11,12-EpETE

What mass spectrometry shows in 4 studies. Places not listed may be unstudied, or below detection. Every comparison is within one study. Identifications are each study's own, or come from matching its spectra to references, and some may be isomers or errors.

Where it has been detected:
blood plasma (Homo sapiens) — 2 studies
lung (Mus musculus) — 1 study
liver (Mus musculus) — 1 study